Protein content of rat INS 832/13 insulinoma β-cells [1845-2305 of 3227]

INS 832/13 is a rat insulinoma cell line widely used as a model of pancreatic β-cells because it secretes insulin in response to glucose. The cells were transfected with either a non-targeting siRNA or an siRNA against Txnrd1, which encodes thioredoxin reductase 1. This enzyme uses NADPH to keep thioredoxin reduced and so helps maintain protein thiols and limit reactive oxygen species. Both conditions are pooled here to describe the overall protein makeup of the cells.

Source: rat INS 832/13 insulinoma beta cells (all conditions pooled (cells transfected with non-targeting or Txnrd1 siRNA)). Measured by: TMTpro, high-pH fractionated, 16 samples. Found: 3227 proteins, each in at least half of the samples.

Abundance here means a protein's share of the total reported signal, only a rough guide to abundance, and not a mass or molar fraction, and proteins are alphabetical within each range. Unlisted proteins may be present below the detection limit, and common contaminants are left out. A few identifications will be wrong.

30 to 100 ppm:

- Abca2
- Abcb7
- Acaa1b/Acaa1a
- Acap2
- Acsl3
- Add3
- Ago2
- Agps
- Akt2
- Alad
- Ankh
- Atp9b
- B2m
- Babam1
- Babam2
- Bag1
- Bckdhb
- Bcl2l1
- Brd2
- Btbd8
- C1galt1
- Cabin1
- Cacnb2
- Camsap1
- Cc2d1b
- Cdh2
- Cdk18
- Cdk4
- Cep55
- Chd6
- Chka
- Clcn3
- Cntn1
- Cops3
- Crat
- Csf1r
- Csnk1d
- Cwc27
- Cyth1
- Dck
- Ddah1
- Derpc
- Dnajc25
- Dph6
- Egf
- Eloa
- Emb
- Enoph1
- Epn1
- Epn2
- Espn
- Exosc9
- Fbxo7
- Fip1l1
- Flnc
- Flot1
- Foxa2
- Galk2
- Galnt1
- Gclc
- Gins4
- Gorasp2
- Gosr1
- Gpr107
- Grb7
- Habp4
- Hexim1
- Hsdl1
- Igf1r
- Ikbkg
- Ints14
- Isoc1
- Isy1
- Itsn1
- Keap1
- Khdrbs3
- Kif2c
- Lamtor1
- Lrrc41
- Man1b1
- Mat2b
- Mavs
- Mbnl2
- Mdc1
- Memo1
- Mfn1
- Mkln1
- Mmtag2
- Mphosph8
- Mrpl17
- Mrpl22
- Msi1
- Msmo1
- Mtr
- Nbn
- Ndc1
- Ndrg3
- Nfia
- Nfkb1
- Nit1
- Nqo1
- Ntmt1
- Ocln
- Pacsin1
- Pak1
- Pars2
- Patj
- Pax6
- Pcyt2
- Pdcd2
- Pef1
- Pelo
- Pelp1
- Pgp
- Pi4k2b
- Plcb4
- Plcl1
- Polr1b
- Polr2g
- Ppm1f
- Ppp1r1a
- Ppp4c
- Prkaa2
- Prkar2b
- Ptbp2
- Ptp4a2
- Ptpn2
- Ptpn23
- Purb
- Rabggtb
- Rae1
- Raf1
- Rap2b
- Rbm45
- Rheb
- Ric8a
- Rpl37
- Rsrc1
- RT1-Aw2
- Rufy3
- Sel1l
- Selenof
- Sfswap
- Sil1
- Slc12a9
- Slc38a4
- Slc9a8
- Slu7
- Smpd2
- Smyd2
- Snapin
- Spc25
- Srfbp1
- Stat5b/Stat5a
- Strn3
- Sugp1
- Supv3l1
- Syt5
- Szrd1
- Tdrd7
- Tmem11
- Trappc2l
- Trappc4
- Trio
- Trpc1/Grin2d
- Ube2g1
- Ube2s
- Ugt8
- Usp19
- Usp4
- Utp11
- Utp3
- Uxs1
- Vangl2
- Vipas39
- Vps45
- Wdr6
- Xrcc1
- Znf830
- Zw10

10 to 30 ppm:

- A1m
- Aagab
- Aak1
- Aars2
- Aasdhppt
- Aatf
- Ablim2
- Abt1
- Acbd5
- Acbd6
- Acot8
- Acsl6
- Acyp2
- Add2
- Adprh
- Ak4
- Ak6
- Akr7a2
- Aldh2
- Alkbh5
- Ankle2
- Arl6ip4
- Arpp19
- Asl
- Atg4b
- Atp2b2
- Atrx
- B4galt3
- Bace2
- Bcar1
- Bcl10
- Becn1
- Birc5
- Bloc1s2
- Brsk1
- Camsap2
- Carnmt1
- Casc3
- Ccnb1
- Ccnh
- Cd1d
- Cd47
- Cdc37l1
- Cenpq
- Chid1
- Chtop
- Clcc1
- Clns1a
- Clp1
- Cnp
- Commd5
- Cops8
- Coq7
- Cst3
- Cstf1
- Ctbs
- Ctu2
- Custos
- Cybc1
- Cyp4a12
- Dap
- Dcakd
- Dclk1
- Dennd11
- Dhcr24
- Dhrs7b
- Dlg4
- Dpcd
- Dync1i1
- Dynlt1
- Ecsit
- Ei24
- Enpp3
- Ephx2
- Eral1
- Ercc3
- Esd
- Exoc3
- Fahd2a
- Fam136a
- Fam234b
- Fbxl16
- Fbxo3
- Fis1
- Fra10ac1
- Gabarapl2
- Gale
- Galnt7
- Gdap2
- Get1
- Ggps1
- Ggt7
- Gipc1
- Glt8d1
- Glul
- Gna13
- Gne
- Gnpat
- Grk3
- Gstm4
- Gstt1
- Gyg1
- Hagh
- Hax1
- Hdac3
- Hdhd2
- Heatr6
- Hibch
- Hmbs
- Hmgcl
- Ikbkb
- Ilkap
- Ints12
- Itm2b
- Kif3c
- Kif5c
- Kras
- Krt7
- Lancl1
- Lgals9
- Lgmn
- Lhpp
- Limd2
- Lmf2
- Luzp1
- Lypla1
- Lyrm2
- Lzts2
- Map2k7
- Mccc1
- Med24
- Mef2d
- Mgat1
- Mgat5
- Mgst1
- Micu1
- Mrpl3
- Mrrf
- Msn
- Mt-co1
- Mt-nd5
- Mthfd2l
- Mvk
- Nbr1
- Ncald
- Ncaph2
- Nceh1
- Ndufaf3
- Neu1
- Niban2
- Nip7
- Nos1ap
- Nsa2
- Nubp2
- Nudcd2
- Nudt19
- Nudt3
- Numb
- Ociad1
- Ogdhl
- Oxr1
- Pard3
- Pde1c
- Pde3b
- Pde4d
- Pde4dip
- Pdp2
- Pdx1
- Pex6
- Pgm5
- Pik3c3
- Pip4k2b
- Pisd
- Pnp
- Pold2
- Pon2
- Ppp1r37
- Ppp1r9b
- Ppp2r2d
- Prkcb
- Prkcd
- Prune1
- Psmb10
- Psmd10
- Ptbp3
- Ptdss1
- Pten
- Pter
- Ptgr2
- Ptov1
- Pxn
- Q4G008 (Uncharacterized protein KIAA0930 homolog)
- Q5M888 (UPF0415 protein C7orf25 homolog)
- Rasa3
- Rbm5
- Rhot2
- Rilpl1
- Rims2
- Riox2
- Rmdn3
- Rnf123
- Rras
- Rsrc2
- Sarm1
- Scaf1
- Scaf8
- Sdad1
- Sde2
- Senp7
- Septin8
- Sf3b4
- Sgf29
- Shfl
- Siae
- Sirt1
- Slc23a2
- Slc25a25
- Slc25a46
- Slc26a2
- Slc30a8
- Slc38a2
- Slc38a3
- Slc4a2
- Slc4a7
- Slco3a1
- Slfn13
- Smarcad1
- Snap23
- Snap29
- Snx15
- Soat1
- Spg21
- Sptlc1
- Sra1
- Srek1
- Ssbp3
- Ssh3
- Stambp
- Stmn3
- Stx4
- Syf2
- Syn1
- Synj2bp
- Synrg
- Taf6
- Tamm41
- Taok2
- Terf2ip
- Thoc1
- Thoc6
- Thy1
- Timm8a
- Tmem126a
- Tmem209
- Tmem245
- Tor1aip2
- Tox4
- Tpp1
- Trim46
- Trmt1l
- Tsc2
- Tsfm
- Tssc4
- Ttc9c
- Tuba1c
- Txnrd2
- U2af1l4
- Ubap1
- Ublcp1
- Ubn2
- Uck2
- Vezt
- Vkorc1l1
- Wdr18
- Wdr7
- Wdr77
- Wdr81
- Xirp2
- Yipf4
- Yy2
- Zc3h14